**Rattus norvegicus Chlsn (Cholesin) [Q5I0E3]**

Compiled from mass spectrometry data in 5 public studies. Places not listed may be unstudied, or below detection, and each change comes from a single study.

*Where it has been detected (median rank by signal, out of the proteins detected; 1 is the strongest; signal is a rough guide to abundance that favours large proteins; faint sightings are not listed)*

  INS-1 832/13 cells	#1700 of 3200 (1 study)
  INS-1 cells	#2200 of 5000 (1 study)
  heart primordium	#3000 of 7200 (1 study)
  INS-1E cells	#3900 of 10000 (1 study)
  primitive heart tube	#3500 of 7100 (1 study)

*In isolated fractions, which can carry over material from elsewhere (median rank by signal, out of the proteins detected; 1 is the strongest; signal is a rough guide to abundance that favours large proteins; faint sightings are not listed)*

  INS-1E cells, membranes	#2000 of 9300 (1 study)

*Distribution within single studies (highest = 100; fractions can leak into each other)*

  fractions of INS-1E cells: membranes 100, nucleus 62, whole 36, cytoplasm 15

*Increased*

  3 days of differentiation vs undifferentiated myoblasts, in membrane-enriched fraction of rat L6 myoblast cell line differentiated into myotubes: 1.5× (n=3)
  7-day myotubes vs undifferentiated myoblasts, in membrane-enriched fraction of rat L6 myoblast cell line differentiated into myotubes: 1.7× (n=3)

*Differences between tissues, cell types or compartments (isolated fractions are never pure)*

  cytoplasm vs total lysate, in Rattus norvegicus INS-1E cells: 3.1× lower (n=3)
  membrane fraction vs total lysate, in Rattus norvegicus INS-1E cells: 2.1× higher (n=3)
  nucleus vs total lysate, in Rattus norvegicus INS-1E cells: 1.5× higher (n=3)